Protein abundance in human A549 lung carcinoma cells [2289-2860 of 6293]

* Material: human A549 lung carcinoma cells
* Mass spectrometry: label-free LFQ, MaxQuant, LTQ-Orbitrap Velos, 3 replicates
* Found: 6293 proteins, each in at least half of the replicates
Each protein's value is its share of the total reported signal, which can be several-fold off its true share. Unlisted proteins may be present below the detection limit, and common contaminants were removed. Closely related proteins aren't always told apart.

gene_name	description	amount (ppm)
FAR1	Fatty acyl-CoA reductase 1	58
PSMB4	Proteasome subunit beta type-4	58
CCDC124	Coiled-coil domain-containing protein 124	58
GTF3C4	General transcription factor 3C polypeptide 4	58
CELF1	CUGBP Elav-like family member 1	57
DFFA	DNA fragmentation factor subunit alpha	57
TJP2	Tight junction protein 2	57
EMC4	ER membrane protein complex subunit 4	57
PIGS	GPI-anchor transamidase component PIGS	57
DCTN4	Dynactin subunit 4	57
FIP1L1	Pre-mRNA 3'-end-processing factor FIP1	57
SLC39A14	Metal cation symporter ZIP14	57
LYAR	Cell growth-regulating nucleolar protein	57
TFB2M	Dimethyladenosine transferase 2, mitochondrial	57
SCAF11	Protein SCAF11	57
LGALS3	Galectin-3	57
WDR11	WD repeat-containing protein 11	57
UPF2	Regulator of nonsense transcripts 2	57
VIRMA	Protein virilizer homolog	57
LTN1	E3 ubiquitin-protein ligase listerin	57
POLR1G	DNA-directed RNA polymerase I subunit RPA34	56
NELFA	Negative elongation factor A	56
SH3GLB1	Endophilin-B1	56
ECI1	Enoyl-CoA delta isomerase 1, mitochondrial	56
DDX50	ATP-dependent RNA helicase DDX50	56
HMMR	Hyaluronan mediated motility receptor	56
GAK	Cyclin-G-associated kinase	56
BCS1L	Mitochondrial chaperone BCS1	56
DHCR7	7-dehydrocholesterol reductase	56
PPP1CB	Serine/threonine-protein phosphatase PP1-beta catalytic subunit	56
PACS1	Phosphofurin acidic cluster sorting protein 1	56
APOO	MICOS complex subunit MIC26	56
COG4	Conserved oligomeric Golgi complex subunit 4	56
NECTIN2	Nectin-2	56
GRAMD1A	Protein Aster-A	56
UBE2G2	Ubiquitin-conjugating enzyme E2 G2	56
NUDCD2	NudC domain-containing protein 2	56
URB1	Nucleolar pre-ribosomal-associated protein 1	56
FECH	Ferrochelatase, mitochondrial	56
MRPL17	Large ribosomal subunit protein bL17m	55
KIF21A	Kinesin-like protein KIF21A	55
ACSL1	Long-chain-fatty-acid--CoA ligase 1	55
ZNRD2	Protein ZNRD2	55
CDC16	Cell division cycle protein 16 homolog	55
MMUT	Methylmalonyl-CoA mutase, mitochondrial	55
PIP4K2A	Phosphatidylinositol 5-phosphate 4-kinase type-2 alpha	55
YJU2	Splicing factor YJU2	55
LEMD3	Inner nuclear membrane protein Man1	55
CTSZ	Cathepsin Z	55
MYEF2	Myelin expression factor 2	55
COG5	Conserved oligomeric Golgi complex subunit 5	55
APOBEC3B	DNA dC->dU-editing enzyme APOBEC-3B	55
TASOR2	Protein TASOR 2	55
TMEM70	Transmembrane protein 70, mitochondrial	55
PRRC2A	Protein PRRC2A	55
TYMS	Thymidylate synthase	55
UBAP2	Ubiquitin-associated protein 2	55
EMC7	Endoplasmic reticulum membrane protein complex subunit 7	55
NF2	Merlin	55
H2AX	Histone H2AX	55
SLC30A1	Proton-coupled zinc antiporter SLC30A1	54
ARL2	ADP-ribosylation factor-like protein 2	54
RBX1	E3 ubiquitin-protein ligase RBX1	54
MINPP1	Multiple inositol polyphosphate phosphatase 1	54
SNX9	Sorting nexin-9	54
IDH3G	Isocitrate dehydrogenase [NAD] subunit gamma, mitochondrial	54
DRG2	Developmentally-regulated GTP-binding protein 2	54
AAR2	Protein AAR2 homolog	54
CMAS	N-acylneuraminate cytidylyltransferase	54
DHX57	Putative ATP-dependent RNA helicase DHX57	54
NDRG3	Protein NDRG3	54
RIC8B	Chaperone Ric-8B	54
TBL1XR1	F-box-like/WD repeat-containing protein TBL1XR1	54
MGME1	Mitochondrial genome maintenance exonuclease 1	54
XPNPEP3	Xaa-Pro aminopeptidase 3	54
SLC4A7	Sodium bicarbonate cotransporter 3	54
NFIC	Nuclear factor 1 C-type	54
MAD2L1	Mitotic spindle assembly checkpoint protein MAD2A	53
COQ5	2-methoxy-6-polyprenyl-1,4-benzoquinol methylase, mitochondrial	53
NSD2	Histone-lysine N-methyltransferase NSD2	53
PIH1D1	PIH1 domain-containing protein 1	53
FASTKD2	FAST kinase domain-containing protein 2, mitochondrial	53
RPL29	Large ribosomal subunit protein eL29	53
UBR7	Putative E3 ubiquitin-protein ligase UBR7	53
CERT1	Ceramide transfer protein	53
TSPO	Translocator protein	53
CEMIP2	Cell surface hyaluronidase CEMIP2	53
CNPY2	Protein canopy homolog 2	53
AP3M1	AP-3 complex subunit mu-1	53
USP34	Ubiquitin carboxyl-terminal hydrolase 34	53
RACGAP1	Rac GTPase-activating protein 1	53
LANCL1	Glutathione S-transferase LANCL1	53
CCNK	Cyclin-K	53
LANCL2	LanC-like protein 2	53
MACROH2A2	Core histone macro-H2A.2	53
NADK2	NAD kinase 2, mitochondrial	53
DUSP12	Dual specificity protein phosphatase 12	53
NHLRC2	NHL repeat-containing protein 2	53
FHL2	Four and a half LIM domains protein 2	53
TBC1D9B	TBC1 domain family member 9B	53
SMARCAD1	SWI/SNF-related matrix-associated actin-dependent regulator of chromatin subfamily A containing DEAD/H box 1	53
BLMH	Bleomycin hydrolase	52
DCPS	m7GpppX diphosphatase	52
ANKLE2	Ankyrin repeat and LEM domain-containing protein 2	52
AKAP8L	A-kinase anchor protein 8-like	52
ARHGAP45	Rho GTPase-activating protein 45	52
CD81	CD81 antigen	52
PTRH2	Peptidyl-tRNA hydrolase 2, mitochondrial	52
NT5DC2	5'-nucleotidase domain-containing protein 2	52
RBM27	RNA-binding protein 27	52
UBE4B	Ubiquitin conjugation factor E4 B	52
RIPK1	Receptor-interacting serine/threonine-protein kinase 1	52
BUD31	Protein BUD31 homolog	52
DDAH2	Putative hydrolase DDAH2	52
GAN	Gigaxonin	52
RALB	Ras-related protein Ral-B	52
RING1	E3 ubiquitin-protein ligase RING1	52
PPP4R1	Serine/threonine-protein phosphatase 4 regulatory subunit 1	52
AKT1	RAC-alpha serine/threonine-protein kinase	52
MRPL46	Large ribosomal subunit protein mL46	52
COPS6	COP9 signalosome complex subunit 6	52
EXOSC2	Exosome complex component RRP4	52
MICOS13	MICOS complex subunit MIC13	52
ERLEC1	Endoplasmic reticulum lectin 1	52
GTF2F2	General transcription factor IIF subunit 2	52
DPP9	Dipeptidyl peptidase 9	52
PNO1	RNA-binding protein PNO1	52
AACS	Acetoacetyl-CoA synthetase	52
NDUFAF2	NADH dehydrogenase [ubiquinone] 1 alpha subcomplex assembly factor 2	51
SNRPGP15/SNRPG	Putative small nuclear ribonucleoprotein G-like protein 15	51
ANAPC4	Anaphase-promoting complex subunit 4	51
HYPK	Huntingtin-interacting protein K	51
PRKAB1	5'-AMP-activated protein kinase subunit beta-1	51
BCL2L1	Bcl-2-like protein 1	51
LRWD1	Leucine-rich repeat and WD repeat-containing protein 1	51
ERAL1	GTPase Era, mitochondrial	51
ASH2L	Set1/Ash2 histone methyltransferase complex subunit ASH2	51
SAMHD1	Deoxynucleoside triphosphate triphosphohydrolase SAMHD1	51
LTV1	Protein LTV1 homolog	51
MCMBP	Mini-chromosome maintenance complex-binding protein	51
SPG21	Maspardin	51
PIGT	GPI-anchor transamidase component PIGT	51
TRMT1L	tRNA (guanine(27)-N(2))-dimethyltransferase	51
LIMK2	LIM domain kinase 2	51
TMEM11	Transmembrane protein 11, mitochondrial	51
ARL3	ADP-ribosylation factor-like protein 3	51
VKORC1L1	Vitamin K epoxide reductase complex subunit 1-like protein 1	51
PPP2R5E	Serine/threonine-protein phosphatase 2A 56 kDa regulatory subunit epsilon isoform	51
POGZ	Pogo transposable element with ZNF domain	51
RRP8	Ribosomal RNA-processing protein 8	51
NAA20	N-alpha-acetyltransferase 20	51
RAB9A	Ras-related protein Rab-9A	51
ARHGEF7	Rho guanine nucleotide exchange factor 7	51
UBXN1	UBX domain-containing protein 1	51
TCAF1	TRPM8 channel-associated factor 1	51
DIAPH2	Protein diaphanous homolog 2	51
ZNFX1	NFX1-type zinc finger-containing protein 1	51
CASP6	Caspase-6	51
NSUN5	28S rRNA (cytosine-C(5))-methyltransferase	51
DCUN1D1	DCN1-like protein 1	51
UHRF2	E3 ubiquitin-protein ligase UHRF2	51
DLGAP5	Disks large-associated protein 5	51
SDCBP	Syntenin-1	51
RAB27B	Ras-related protein Rab-27B	50
NBN	Nibrin	50
IGSF3	Immunoglobulin superfamily member 3	50
RTN3	Reticulon-3	50
BROX	BRO1 domain-containing protein BROX	50
WDR82	WD repeat-containing protein 82	50
SNX4	Sorting nexin-4	50
SH3BGRL	Adapter SH3BGRL	50
PDE4D	3',5'-cyclic-AMP phosphodiesterase 4D	50
SF3A2	Splicing factor 3A subunit 2	50
UBE3A	Ubiquitin-protein ligase E3A	50
SPCS3	Signal peptidase complex subunit 3	50
CHAMP1	Chromosome alignment-maintaining phosphoprotein 1	50
ACAP2	Arf-GAP with coiled-coil, ANK repeat and PH domain-containing protein 2	50
RDH11	Retinol dehydrogenase 11	50
MYL1	Myosin light chain 1/3, skeletal muscle isoform	50
RHEB	GTP-binding protein Rheb	50
TMX2	Thioredoxin-related transmembrane protein 2	50
RFC1	Replication factor C subunit 1	50
USP48	Ubiquitin carboxyl-terminal hydrolase 48	49
EXOSC5	Exosome complex component RRP46	49
SAFB2	Scaffold attachment factor B2	49
ALG2	Alpha-1,3/1,6-mannosyltransferase ALG2	49
EHD4	EH domain-containing protein 4	49
RABGGTA	Geranylgeranyl transferase type-2 subunit alpha	49
SRGAP2	SLIT-ROBO Rho GTPase-activating protein 2	49
RRAS2	Ras-related protein R-Ras2	49
DNMBP	Dynamin-binding protein	49
PIK3R4	Phosphoinositide 3-kinase regulatory subunit 4	49
FBXL18	F-box/LRR-repeat protein 18	49
MKLN1	Muskelin	49
NAA16	N-alpha-acetyltransferase 16, NatA auxiliary subunit	49
CDK2	Cyclin-dependent kinase 2	49
CD46	Membrane cofactor protein	49
PPP1R18	Phostensin	49
FAM162A	Protein FAM162A	49
FIS1	Mitochondrial fission 1 protein	49
ZCCHC8	Zinc finger CCHC domain-containing protein 8	49
GSTM3	Glutathione S-transferase Mu 3	49
SRRM1	Serine/arginine repetitive matrix protein 1	49
Q6ZSR9	Uncharacterized protein FLJ45252	49
PRORP	Mitochondrial ribonuclease P catalytic subunit	49
EML2	Echinoderm microtubule-associated protein-like 2	49
DDX51	ATP-dependent RNA helicase DDX51	49
PTPN23	Tyrosine-protein phosphatase non-receptor type 23	49
COA7	Cytochrome c oxidase assembly factor 7	49
BTF3L4	Transcription factor BTF3 homolog 4	49
ATP5F1D	ATP synthase F(1) complex subunit delta, mitochondrial	49
SLC25A12	Electrogenic aspartate/glutamate antiporter SLC25A12, mitochondrial	49
CAV2	Caveolin-2	49
ATP5PF	ATP synthase peripheral stalk subunit F6, mitochondrial	49
STK4	Serine/threonine-protein kinase 4	48
RANBP3	Ran-binding protein 3	48
THNSL1	Threonine synthase-like 1	48
KDM3B	Lysine-specific demethylase 3B	48
EP300	Histone acetyltransferase p300	48
ZC3H14	Zinc finger CCCH domain-containing protein 14	48
ADD1	Alpha-adducin	48
RPL37	Large ribosomal subunit protein eL37	48
COIL	Coilin	48
ZPR1	Zinc finger protein ZPR1	48
GOPC	Golgi-associated PDZ and coiled-coil motif-containing protein	48
TM9SF4	Transmembrane 9 superfamily member 4	48
CENPV	Centromere protein V	48
HAUS6	HAUS augmin-like complex subunit 6	48
TXNDC12	Thioredoxin domain-containing protein 12	48
GMPPA	Mannose-1-phosphate guanylyltransferase regulatory subunit alpha	48
TIMM9	Mitochondrial import inner membrane translocase subunit Tim9	48
KNOP1	Lysine-rich nucleolar protein 1	48
BPNT1	3'(2'),5'-bisphosphate nucleotidase 1	48
POFUT1	GDP-fucose protein O-fucosyltransferase 1	48
ATP5MK	ATP synthase F(0) complex subunit k, mitochondrial	48
QRICH1	Transcriptional regulator QRICH1	48
ATP6AP2	Renin receptor	48
HSPA12A	Heat shock 70 kDa protein 12A	48
TBCD	Tubulin-specific chaperone D	48
PPAT	Amidophosphoribosyltransferase	48
HGH1	Protein HGH1 homolog	47
GTF3C3	General transcription factor 3C polypeptide 3	47
RSF1	Remodeling and spacing factor 1	47
SMNDC1	Survival of motor neuron-related-splicing factor 30	47
EMC3	ER membrane protein complex subunit 3	47
PGP	Glycerol-3-phosphate phosphatase	47
MRPL15	Large ribosomal subunit protein uL15m	47
CIRBP	Cold-inducible RNA-binding protein	47
PELO	Protein pelota homolog	47
MPI	Mannose-6-phosphate isomerase	47
UPF3B	Regulator of nonsense transcripts 3B	47
MAP1S	Microtubule-associated protein 1S	47
EIF4E2	Putative uncharacterized protein EIF4E2	47
XYLB	Xylulose kinase	47
RRP1	Ribosomal RNA processing protein 1 homolog A	47
PSMB6	Proteasome subunit beta type-6	47
NBEAL2	Neurobeachin-like protein 2	47
PALS2	Protein PALS2	47
CDK5	Cyclin-dependent kinase 5	47
RBM19	Probable RNA-binding protein 19	47
EXOC5	Exocyst complex component 5	47
GTF2B	Transcription initiation factor IIB	47
HAX1	HCLS1-associated protein X-1	47
SDF2L1	Stromal cell-derived factor 2-like protein 1	47
LARS2	Leucine--tRNA ligase, mitochondrial	47
TRIM56	E3 ubiquitin-protein ligase TRIM56	47
INTS1	Integrator complex subunit 1	47
IMPDH1	Inosine-5'-monophosphate dehydrogenase 1	47
DHPS	Deoxyhypusine synthase	47
NT5C3A	Cytosolic 5'-nucleotidase 3A	47
COG7	Conserved oligomeric Golgi complex subunit 7	47
SAAL1	Protein SAAL1	47
UQCRH	Cytochrome b-c1 complex subunit 6, mitochondrial	47
COX7A2L	Cytochrome c oxidase subunit 7A2-like, mitochondrial	47
MTHFS	5-formyltetrahydrofolate cyclo-ligase	46
NUB1	NEDD8 ultimate buster 1	46
ABLIM1	Actin-binding LIM protein 1	46
DAGLB	Diacylglycerol lipase-beta	46
TMEM33	Transmembrane protein 33	46
EDC3	Enhancer of mRNA-decapping protein 3	46
SUZ12	Polycomb protein SUZ12	46
RAB3GAP2	Rab3 GTPase-activating protein non-catalytic subunit	46
PAWR	PRKC apoptosis WT1 regulator protein	46
XRN1	5'-3' exoribonuclease 1	46
OGFR	OGFR protein	46
CLTCL1	Clathrin heavy chain 2	46
EIF2B4	Translation initiation factor eIF2B subunit delta	46
PHF3	PHD finger protein 3	46
SCYL2	SCY1-like protein 2	46
RIOX1	Ribosomal oxygenase 1	46
TMEM97	Sigma intracellular receptor 2	46
CETN2	Centrin-2	46
CHMP2A	Charged multivesicular body protein 2a	46
STOM	Stomatin	46
MRPS33	Small ribosomal subunit protein mS33	46
PTMS	Parathymosin	46
CHMP4B	Charged multivesicular body protein 4b	46
DTD1	D-aminoacyl-tRNA deacylase 1	46
RPF1	Ribosome production factor 1	46
DHCR24	Delta(24)-sterol reductase	46
PURB	Transcriptional regulator protein Pur-beta	46
GYS1	Glycogen [starch] synthase, muscle	46
OSBPL3	Oxysterol-binding protein-related protein 3	46
DIMT1	Dimethyladenosine transferase	46
MTCL1	Microtubule cross-linking factor 1	46
ARHGEF2	Rho guanine nucleotide exchange factor 2	46
HAGH	Hydroxyacylglutathione hydrolase, mitochondrial	46
ARIH2	E3 ubiquitin-protein ligase ARIH2	45
RPL26L1	Ribosomal protein uL24-like	45
HPGD	15-hydroxyprostaglandin dehydrogenase [NAD(+)]	45
FAU	Ubiquitin-like FUBI-ribosomal protein eS30 fusion protein	45
B4GALT1	Beta-1,4-galactosyltransferase 1	45
YTHDF2	YTH domain-containing family protein 2	45
EEFSEC	Selenocysteine-specific elongation factor	45
TGFBI	Transforming growth factor-beta-induced protein ig-h3	45
TP53RK	EKC/KEOPS complex subunit TP53RK	45
DERA	Deoxyribose-phosphate aldolase	45
RFC2	Replication factor C subunit 2	45
FHIP2A	FHF complex subunit HOOK interacting protein 2A	45
EIF4E	Eukaryotic translation initiation factor 4E	45
ERMP1	Endoplasmic reticulum metallopeptidase 1	45
RPA2	Replication protein A 32 kDa subunit	45
FERMT1	Fermitin family homolog 1	45
HMBS	Porphobilinogen deaminase	45
MCCC1	Methylcrotonoyl-CoA carboxylase subunit alpha, mitochondrial	45
SELENBP1	Methanethiol oxidase	45
PUM2	Pumilio homolog 2	45
DPF2	Zinc finger protein ubi-d4	45
ATP5ME	ATP synthase F(0) complex subunit e, mitochondrial	45
LDLR	Low-density lipoprotein receptor	45
ALKBH5	RNA demethylase ALKBH5	45
ATP6V0A1	V-type proton ATPase 116 kDa subunit a 1	45
MRPL10	Large ribosomal subunit protein uL10m	44
HERC2	E3 ubiquitin-protein ligase HERC2	44
IPO11	Importin-11	44
CEP170	Centrosomal protein of 170 kDa	44
MAP2K3	Dual specificity mitogen-activated protein kinase kinase 3	44
RCC1L	RCC1-like G exchanging factor-like protein	44
M6PR	Cation-dependent mannose-6-phosphate receptor	44
EPS8L2	Epidermal growth factor receptor kinase substrate 8-like protein 2	44
SNX17	Sorting nexin-17	44
ALDH16A1	Aldehyde dehydrogenase family 16 member A1	44
SLC35F2	Solute carrier family 35 member F2	44
SDAD1	Protein SDA1 homolog	44
SRSF2	Serine/arginine-rich splicing factor 2	44
VPS4B	Vacuolar protein sorting-associated protein 4B	44
ANO10	Anoctamin-10	44
UBE4A	Ubiquitin conjugation factor E4 A	44
PCF11	Pre-mRNA cleavage complex 2 protein Pcf11	44
PARVA	Alpha-parvin	44
SRP19	Signal recognition particle 19 kDa protein	44
WDR55	WD repeat-containing protein 55	44
MKRN2	E3 ubiquitin-protein ligase makorin-2	44
PTP4A2	Protein tyrosine phosphatase type IVA 2	44
MRPL41	Large ribosomal subunit protein mL41	44
ORC4	Origin recognition complex subunit 4	44
ZWILCH	Protein zwilch homolog	44
ZC3HC1	Zinc finger C3HC-type protein 1	44
UROD	Uroporphyrinogen decarboxylase	44
CARMIL1	F-actin-uncapping protein LRRC16A	44
RHOG	Rho-related GTP-binding protein RhoG	44
SRI	Sorcin	44
TRMT13	tRNA:m(4)X modification enzyme TRM13 homolog	43
THUMPD3	tRNA (guanine(6)-N(2))-methyltransferase THUMP3	43
SEC24B	Protein transport protein Sec24B	43
DNAJC8	DnaJ homolog subfamily C member 8	43
NOA1	Nitric oxide-associated protein 1	43
POLE	DNA polymerase epsilon catalytic subunit A	43
TIGAR	Fructose-2,6-bisphosphatase TIGAR	43
WDR70	WD repeat-containing protein 70	43
MSTO1	Protein misato homolog 1	43
CNOT3	CCR4-NOT transcription complex subunit 3	43
NDUFA6	NADH dehydrogenase [ubiquinone] 1 alpha subcomplex subunit 6	43
SUMO1	Small ubiquitin-related modifier 1	43
PFKFB2	6-phosphofructo-2-kinase/fructose-2,6-bisphosphatase 2	43
SRSF5	Serine/arginine-rich splicing factor 5	43
CTCF	Transcriptional repressor CTCF	43
SMARCB1	SWI/SNF-related matrix-associated actin-dependent regulator of chromatin subfamily B member 1	43
PPP6C	Serine/threonine-protein phosphatase 6 catalytic subunit	43
PMVK	Phosphomevalonate kinase	43
ARFGEF2	Brefeldin A-inhibited guanine nucleotide-exchange protein 2	43
PIP4K2C	Phosphatidylinositol 5-phosphate 4-kinase type-2 gamma	43
ZZEF1	Zinc finger ZZ-type and EF-hand domain-containing protein 1	43
BRD8	Bromodomain-containing protein 8	43
ADAM9	Disintegrin and metalloproteinase domain-containing protein 9	43
WNK1	Serine/threonine-protein kinase WNK1	43
ARHGEF18	Rho guanine nucleotide exchange factor 18	43
NDUFAB1	Acyl carrier protein, mitochondrial	43
CSNK2B	Casein kinase II subunit beta	43
CHD8	Chromodomain-helicase-DNA-binding protein 8	43
SKIC2	Superkiller complex protein 2	43
MORF4L2	Mortality factor 4-like protein 2	43
GTF2E2	Transcription initiation factor IIE subunit beta	43
SNU13	NHP2-like protein 1	42
HS1BP3	HCLS1-binding protein 3	42
TRIM33	E3 ubiquitin-protein ligase TRIM33	42
GET4	Golgi to ER traffic protein 4 homolog	42
NDUFB4	NADH dehydrogenase [ubiquinone] 1 beta subcomplex subunit 4	42
DNAJC10	DnaJ homolog subfamily C member 10	42
TMX3	Protein disulfide-isomerase TMX3	42
PDPR	Pyruvate dehydrogenase phosphatase regulatory subunit, mitochondrial	42
CHERP	Calcium homeostasis endoplasmic reticulum protein	42
UBE2Z	Ubiquitin-conjugating enzyme E2 Z	42
RCOR1	REST corepressor 1	42
ZNF512	Zinc finger protein 512	42
MAP7	Ensconsin	42
EXOSC6	Exosome complex component MTR3	42
CLPB	Mitochondrial disaggregase	42
SLC25A4	ADP/ATP translocase 1	42
ZFPL1	Zinc finger protein-like 1	42
CLGN	Calmegin	42
EBP	3-beta-hydroxysteroid-Delta(8),Delta(7)-isomerase	42
PARD3	Partitioning defective 3 homolog	42
EPN1	Epsin-1	42
DYNLRB1	Dynein light chain roadblock-type 1	42
ECT2	Protein ECT2	42
PCCA	Propionyl-CoA carboxylase alpha chain, mitochondrial	42
EMC8	ER membrane protein complex subunit 8	42
RAB1B/RAB1C	Ras-related protein Rab-1B	42
PTPN12	Tyrosine-protein phosphatase non-receptor type 12	42
ALDH6A1	Methylmalonate-semialdehyde/malonate-semialdehyde dehydrogenase [acylating], mitochondrial	42
AURKA	Aurora kinase A	41
PPIF	Peptidyl-prolyl cis-trans isomerase F, mitochondrial	41
DBT	Lipoamide acyltransferase component of branched-chain alpha-keto acid dehydrogenase complex, mitochondrial	41
PLCB4	1-phosphatidylinositol 4,5-bisphosphate phosphodiesterase beta-4	41
PCNX3	Pecanex-like protein 3	41
ARFGEF1	Brefeldin A-inhibited guanine nucleotide-exchange protein 1	41
HSBP1	Heat shock factor-binding protein 1	41
PPFIBP1	Liprin-beta-1	41
UNC93B1	Protein unc-93 homolog B1	41
ITGA6	Integrin alpha-6	41
UTP25	U3 small nucleolar RNA-associated protein 25 homolog	41
MAGT1	Dolichyl-diphosphooligosaccharide--protein glycosyltransferase subunit MAGT1	41
FTL	Ferritin light chain	41
MTPAP	Poly(A) RNA polymerase, mitochondrial	41
MVD	Diphosphomevalonate decarboxylase	41
PTPRJ	Receptor-type tyrosine-protein phosphatase eta	41
TACO1	Translational activator of cytochrome c oxidase 1	41
GTF2F1	General transcription factor IIF subunit 1	41
RBM5	RNA-binding protein 5	41
RHOT2	Mitochondrial Rho GTPase 2	41
NSD3	Histone-lysine N-methyltransferase NSD3	41
VANGL1	Vang-like protein 1	41
PSMG2	Proteasome assembly chaperone 2	41
GABPA	GA-binding protein alpha chain	41
CD99	CD99 antigen	41
QTRT2	Queuine tRNA-ribosyltransferase accessory subunit 2	41
VPS35L	VPS35 endosomal protein-sorting factor-like	41
TXNL4A	Thioredoxin-like protein 4A	41
MSH3	DNA mismatch repair protein Msh3	41
STAMBP	STAM-binding protein	40
MRPS24	Small ribosomal subunit protein uS3m	40
ZC3H7A	Zinc finger CCCH domain-containing protein 7A	40
RBM7	RNA-binding protein 7	40
ZMYM4	Zinc finger MYM-type protein 4	40
GSDME	Gasdermin-E	40
DDX56	Probable ATP-dependent RNA helicase DDX56	40
TCF25	Ribosome quality control complex subunit TCF25	40
SLC5A6	Sodium-dependent multivitamin transporter	40
SPRYD4	SPRY domain-containing protein 4	40
TMED3	Transmembrane emp24 domain-containing protein 3	40
NCAPD3	Condensin-2 complex subunit D3	40
SMG1	Serine/threonine-protein kinase SMG1	40
VPS26B	Vacuolar protein sorting-associated protein 26B	40
ACADM	Medium-chain specific acyl-CoA dehydrogenase, mitochondrial	40
DNAJB4	DnaJ homolog subfamily B member 4	40
TRIP6	Thyroid receptor-interacting protein 6	40
NDUFB3	NADH dehydrogenase [ubiquinone] 1 beta subcomplex subunit 3	40
MLH1	DNA mismatch repair protein Mlh1	40
GOLGA5	Golgin subfamily A member 5	40
SYPL1	Synaptophysin-like protein 1	40
SPEN	Msx2-interacting protein	40
RHPN2	Rhophilin-2	40
QDPR	Dihydropteridine reductase	40
STK24	Serine/threonine-protein kinase 24	40
CCNT1	Cyclin-T1	40
DIS3L2	DIS3-like exonuclease 2	40
TFIP11	Tuftelin-interacting protein 11	40
NIPBL	Nipped-B-like protein	40
CMIP	C-Maf-inducing protein	40
TOMM5	Mitochondrial import receptor subunit TOM5 homolog	39
SPECC1L	Cytospin-A	39
EXOSC3	Exosome complex component RRP40	39
ATP6V1H	V-type proton ATPase subunit H	39
SEC24A	Protein transport protein Sec24A	39
BOD1L1	Biorientation of chromosomes in cell division protein 1-like 1	39
LIMCH1	LIM and calponin homology domains-containing protein 1	39
PDIA5	Protein disulfide-isomerase A5	39
AURKB	Aurora kinase B	39
TMEM230	Transmembrane protein 230	39
B4DN80	Peptidyl-prolyl cis-trans isomerase	39
ARFGAP2	ADP-ribosylation factor GTPase-activating protein 2	39
CPPED1	Serine/threonine-protein phosphatase CPPED1	39
BCAR1	Breast cancer anti-estrogen resistance protein 1	39
WASL	Actin nucleation-promoting factor WASL	39
CCDC50	Coiled-coil domain-containing protein 50	39
LAMA5	Laminin subunit alpha-5	39
EXOSC9	Exosome complex component RRP45	39
PLSCR1	Phospholipid scramblase 1	39
SLTM	SAFB-like transcription modulator	39
B4GALT4	Beta-1,4-galactosyltransferase 4	39
UTP3	Something about silencing protein 10	39
IST1	IST1 homolog	39
ITPRID2	Protein ITPRID2	39
MALT1	Mucosa-associated lymphoid tissue lymphoma translocation protein 1	39
CROT	Peroxisomal carnitine O-octanoyltransferase	39
AP2S1	AP-2 complex subunit sigma	39
NIT1	Deaminated glutathione amidase	39
MARCKS	Myristoylated alanine-rich C-kinase substrate	39
B4DNA3	Adenylyl cyclase-associated protein	39
SNX8	Sorting nexin-8	39
ARHGAP12	Rho GTPase-activating protein 12	38
GAA	Lysosomal alpha-glucosidase	38
PTRHD1	Putative peptidyl-tRNA hydrolase PTRHD1	38
TERF2IP	Telomeric repeat-binding factor 2-interacting protein 1	38
LONP2	Lon protease homolog 2, peroxisomal	38
FNDC3A	Fibronectin type-III domain-containing protein 3A	38
RTF1	RNA polymerase-associated protein RTF1 homolog	38
RBBP6	E3 ubiquitin-protein ligase RBBP6	38
CASP8	Caspase-8	38
PDPK1/PDPK2P	3-phosphoinositide-dependent protein kinase 1	38
PDZD8	PDZ domain-containing protein 8	38
DYNLT3	Dynein light chain Tctex-type 3	38
MED23	Mediator of RNA polymerase II transcription subunit 23	38
RBM47	RNA-binding protein 47	38
NCSTN	Nicastrin	38
GNS	N-acetylglucosamine-6-sulfatase	38
CRAT	Carnitine O-acetyltransferase	38
H1-4	Histone H1.4	38
VAMP7	Vesicle-associated membrane protein 7	38
SRXN1	Sulfiredoxin-1	38
BPHL	Serine hydrolase BPHL	38
PTPN2	Tyrosine-protein phosphatase non-receptor type 2	38
GORASP2	Golgi reassembly-stacking protein 2	38
REEP4	Receptor expression-enhancing protein 4	38
LYPLAL1	Lysophospholipase-like protein 1	38
ENDOD1	Endonuclease domain-containing 1 protein	38
KGD4	Alpha-ketoglutarate dehydrogenase component 4	38
TXN2	Thioredoxin, mitochondrial	38
APOBEC3C	DNA dC->dU-editing enzyme APOBEC-3C	38
SRA1	Steroid receptor RNA activator 1	38
APP	Amyloid-beta precursor protein	38
OAS3	2'-5'-oligoadenylate synthase 3	38
PRKACA	cAMP-dependent protein kinase catalytic subunit alpha	38
INCENP	Inner centromere protein	37
RAB4A	Ras-related protein Rab-4A	37
PRXL2A	Peroxiredoxin-like 2A	37
KIF2A	Kinesin-like protein KIF2A	37
GNAQ	Guanine nucleotide-binding protein G(q) subunit alpha	37
EMC2	ER membrane protein complex subunit 2	37
LARP7	La-related protein 7	37
NDUFS5	NADH dehydrogenase [ubiquinone] iron-sulfur protein 5	37
RNF126	E3 ubiquitin-protein ligase RNF126	37
INTS4	Integrator complex subunit 4	37
STX8	Syntaxin-8	37
AGPAT5	1-acyl-sn-glycerol-3-phosphate acyltransferase epsilon	37
FRYL	Protein furry homolog-like	37
RRAS	Ras-related protein R-Ras	37
BPNT2	Golgi-resident adenosine 3',5'-bisphosphate 3'-phosphatase	37
RUSF1	RUS family member 1	37
CCDC86	Coiled-coil domain-containing protein 86	37
KIN	DNA/RNA-binding protein KIN17	37
TAF15	TATA-binding protein-associated factor 2N	37
NDUFV3	NADH dehydrogenase [ubiquinone] flavoprotein 3, mitochondrial	37
TRMT5	tRNA (guanine(37)-N(1))-methyltransferase	37
MET	Hepatocyte growth factor receptor	37
DAG1	Dystroglycan 1	37
DBR1	Lariat debranching enzyme	37
NDUFAF7	Protein arginine methyltransferase NDUFAF7, mitochondrial	37
NOB1	RNA-binding protein NOB1	37
POLR1B	DNA-directed RNA polymerase I subunit RPA2	37
STK38	Serine/threonine-protein kinase 38	37